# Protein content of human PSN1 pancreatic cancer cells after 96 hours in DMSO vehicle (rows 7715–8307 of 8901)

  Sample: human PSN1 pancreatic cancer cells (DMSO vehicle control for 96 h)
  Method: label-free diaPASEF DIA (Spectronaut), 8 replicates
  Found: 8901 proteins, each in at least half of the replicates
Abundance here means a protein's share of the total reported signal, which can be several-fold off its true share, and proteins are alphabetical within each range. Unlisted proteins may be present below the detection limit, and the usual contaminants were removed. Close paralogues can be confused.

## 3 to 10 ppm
  AAMDC
  ABCA3
  ABCC10
  ABHD13
  ABHD14A
  ABHD15
  ABTB1
  ABTB2
  ADAT1
  ADAT2
  ADCY3
  ADIPOR2
  ADNP2
  AGGF1
  AHDC1
  AKR7A3
  AMD1
  ANGEL1
  ANKEF1
  ANKLE1
  ANKRD49
  ANLN
  APEX2
  APOL1
  APOL6
  APPBP2
  ARG2
  ARHGAP10
  ARHGAP19
  ARHGAP42
  ARHGEF9
  ARMC5
  ARNT2
  ARSK
  AS3MT
  ASNSD1
  ASPHD1
  ASRGL1
  ASTE1
  ATAD5
  ATN1
  ATP6V0C
  ATP7B
  ATXN1
  AXIN1
  B3GLCT
  B3GNT2
  B3GNT3
  B4GALT3
  B4GALT5
  BARD1
  BBS1
  BCDIN3D
  BCORL1
  BDP1
  BHLHE41
  BIRC5
  BLM
  BLTP1
  BMAL1
  BMP2K
  BMPR2
  BRAF
  BRCA2
  BRIP1
  BRPF3
  BTBD1
  BTRC
  C2orf76
  C6orf120
  C6orf47
  C9orf72
  CA1
  CASTOR2
  CCDC71
  CCNA2
  CCNT2
  CCRL2
  CD320
  CD40
  CDC45
  CDCA2
  CDK18
  CEACAM5
  CEACAM6
  CENPE
  CENPF
  CENPI
  CENPM
  CENPT
  CEP135
  CEP152
  CEP76
  CEP83
  CERS4
  CES2
  CETN3
  CFAP418
  CGREF1
  CHN2
  CHPF2
  CHST11
  CHTF8
  CIBAR1
  CKS2
  CLMP
  CLSPN
  CLSTN1
  CLTCL1
  CLUAP1
  CNTROB
  COBLL1
  CPEB4
  CRACD
  CREB3L3
  CSPP1
  CSRP2
  CTHRC1
  CYP1A1
  CYP27A1
  CYSRT1
  DAGLA
  DCAF12
  DCAF15
  DDR1
  DDX60
  DGKH
  DIP2C
  DISC1
  DNAJC15
  DNAJC25
  DNM3
  DNMT3A
  DTD2
  DUSP6
  DUSP9
  ECM1
  EDEM2
  EFCAB7
  EIF4ENIF1
  ELF2
  ENC1
  EP300
  EPC2
  EPG5
  EPHB3
  ERBB2
  ESPN
  EXT1
  FAAP100
  FAM171A1
  FAM185A
  FAM204A
  FAM221A
  FAM76A
  FAM83D
  FARP1
  FAS
  FBH1
  FBLN1
  FBP1
  FBRSL1
  FBXO42
  FBXO44
  FEM1A
  FEZ2
  FGD1
  FGFR1
  FHOD3
  FICD
  FIGNL1
  FILIP1L
  FIZ1
  FKBPL
  FKTN
  FOXA1
  FRAS1
  FRMD4A
  FRMD6
  FRRS1
  FRS2
  FUOM
  GALNT18
  GANC
  GAS2L1
  GAS2L3
  GBA2
  GEN1
  GGACT
  GKAP1
  GNA15
  GNB5
  GNPTAB
  GPATCH2L
  GPSM2
  GRAMD1A
  GRAMD4
  GRIP1
  GRM1
  GSTM4
  GTF2H5
  H0Y858 Toll-like receptor 9
  HACE1
  HAPLN1
  HASPIN
  HDAC10
  HES1
  HLA-E
  HMOX1
  HNRNPA1L2
  HOOK1
  HOXA7
  HSF2
  HSP90AA4P
  HSPA1L
  HYAL4
  HYCC2
  ID1
  IFT20
  IGFBP4
  IL1RAP
  IL1RL1
  ILRUN
  INAVA
  ING2
  INHBE
  INO80D
  IPMK
  IRAK3
  IRF2
  ITGA1
  ITGB7
  ITPKA
  JAK2
  JARID2
  JCAD
  JMJD4
  JRKL
  KANSL3
  KAT5
  KATNIP
  KCTD2
  KHDRBS3
  KIAA1958
  KIF18B
  KIF21B
  KIZ
  KLF10
  KLF5
  KLHDC3
  KLHL12
  KLHL9
  L1CAM
  LAMA4
  LATS2
  LCORL
  LDB3
  LIMD2
  LRP6
  LRR1
  LRRC28
  LUM
  LYST
  LZTS2
  MAD2L2
  MAGED1
  MALT1
  MAML2
  MAN2A2
  MANEAL
  MAP3K6
  MAP4K2
  MAPK7
  MARCHF7
  MAST2
  MAST3
  MBOAT1
  MBTPS2
  MELTF
  METTL4
  METTL6
  MFHAS1
  MFSD6
  MICA
  MIS18A
  MITF
  MKRN1
  MLH3
  MLLT6
  MLX
  MLXIP
  MMADHC
  MMS22L
  MNX1
  MRC2
  MRPL52
  MRTFA
  MSL3
  MTERF1
  MTERF2
  MTF1
  MTHFR
  MTHFSD
  MTMR10
  MYO15B
  MYOM1
  MYRF
  MYSM1
  NAGPA
  NAPB
  NARF
  NCAPH2
  NCOA1
  NCOA2
  NCOA4
  NDST1
  NDST2
  NEIL2
  NET1
  NFATC3
  NFIL3
  NFKBIL1
  NHSL1
  NPAT
  NPHP3
  NPHP4
  NPRL2
  NR1D1
  NR1H3
  NRBF2
  NRIP1
  NUMBL
  OAS2
  OPHN1
  OSBPL7
  PABIR1
  PAFAH2
  PAG1
  PALM
  PANK3
  PAPPA
  PAQR7
  PASK
  PCDHGC3
  PCMTD1
  PCSK9
  PDE3B
  PDE7A
  PDE8B
  PDLIM3
  PEAK1
  PECR
  PHC3
  PHLPP2
  PIGQ
  PIP5K1C
  PITPNC1
  PKNOX1
  PLD6
  PLEKHA8
  PLEKHB2
  PLEKHH3
  PLXNA3
  PLXNB1
  PLXND1
  PMM1
  POC1B
  POC5
  POLD4
  POLE2
  POLL
  POSTN
  PPM1H
  PPP1R15B
  PPP1R35
  PPP1R3E
  PPRC1
  PRKAB2
  PRKAG2
  PRKAR2B
  PRKCE
  PSD4
  PTPN3
  PTPRG
  PTS
  PXMP4
  PYURF
  R3HDM1
  RAB11FIP3
  RAB3IL1
  RAD51AP1
  RAD51D
  RAD54L
  RBM41
  RBP1
  RCHY1
  REST
  RFX7
  RFXANK
  RIN3
  RNF135
  RNF138
  RNF139
  RNF166
  RTTN
  RUBCN
  RWDD3
  S100A14
  S100A8
  SCNM1
  SDC2
  SEL1L3
  SELENON
  SEMA4C
  SERINC3
  SESN1
  SEZ6L2
  SFMBT2
  SFR1
  SGK3
  SGO1
  SIDT2
  SIM2
  SKP2
  SLC10A7
  SLC15A1
  SLC19A2
  SLC25A38
  SLC25A42
  SLC26A2
  SLC2A13
  SLC39A3
  SLC39A6
  SLC39A9
  SLC45A4
  SLC5A4
  SLC9A6
  SLC9B2
  SLCO3A1
  SLX4IP
  SMOX
  SMYD4
  SNX19
  SNX21
  SNX29
  SORBS1
  SORBS2
  SOS2
  SP140
  SPAG5
  SPATA2
  SPATA33
  SPDL1
  SPEG
  SPHK2
  SPICE1
  SPNS2
  SPRTN
  SRD5A3
  SREBF2
  SSH2
  SSNA1
  ST3GAL4
  ST6GAL1
  STARD13
  STEAP2
  STIMATE
  STK33
  STON2
  STRADA
  SUOX
  SUV39H1
  SYBU
  SYNE2
  SYT17
  SYTL1
  TAB2
  TAB3
  TAGLN
  TATDN2
  TBC1D12
  TBC1D30
  TBC1D9
  TBXAS1
  TCP11L1
  TEAD3
  TEC
  TERF1
  TFDP2
  TGFBI
  TIGD2
  TMC5
  TMEM129
  TMEM167B
  TMEM50B
  TMEM59
  TMTC2
  TNFAIP1
  TNFRSF12A
  TNNI3
  TNNT2
  TNS2
  TPPP3
  TRAF3IP2
  TRAK1
  TREX1
  TRIM13
  TRIM7
  TRIM8
  TRIM9
  TRMT10A
  TRMT2B
  TRMT44
  TRPM4
  TTC14
  TTC28
  TXNRD3
  UBE2E2
  UBL3
  UBN2
  UBOX5
  UBXN8
  UNKL
  UPF3A
  UQCC6
  USP20
  USP30
  USP35
  USP38
  USP42
  USP6NL
  VPS54
  WDR25
  WWC2
  XDH
  YAE1
  ZBTB44
  ZC3H3
  ZDHHC20
  ZDHHC21
  ZER1
  ZFAND2B
  ZFAND5
  ZFAND6
  ZFP37
  ZFX
  ZFY
  ZNF121
  ZNF195
  ZNF234
  ZNF254
  ZNF264
  ZNF267
  ZNF343
  ZNF347
  ZNF35
  ZNF354A
  ZNF362
  ZNF385A
  ZNF391
  ZNF417
  ZNF444
  ZNF516
  ZNF526
  ZNF544
  ZNF552
  ZNF557
  ZNF566
  ZNF589
  ZNF597
  ZNF605
  ZNF620
  ZNF625
  ZNF627
  ZNF654
  ZNF664
  ZNF670
  ZNF692
  ZNF696
  ZNF7
  ZNF703
  ZNF770
  ZNF773
  ZNF780A
  ZNF8
  ZNF816
  ZNF888
  ZNHIT1
  ZSCAN29
  ZSCAN31
  ZSWIM9
  ZWINT
  ZXDC